== Iron compound ABC transporter, periplasmic iron compound-binding protein (MXAN_6000) in Myxococcus xanthus ==

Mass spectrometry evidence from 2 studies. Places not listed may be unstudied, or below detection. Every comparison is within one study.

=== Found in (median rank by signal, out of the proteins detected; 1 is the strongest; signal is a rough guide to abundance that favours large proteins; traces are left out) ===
- cultured cells [rank 370 of 4500 (2 studies, 360 to 380)]

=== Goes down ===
- ddiA deletion vs wild type [exponentially growing suspension cultures of Myxococcus xanthus DK1622 in CTT medium]: 1.7x (n=4)
- ddiA deletion vs wild type, both treated with mitomycin C for 5 h [exponentially growing suspension cultures of Myxococcus xanthus DK1622 in CTT medium]: 2.3x (n=4)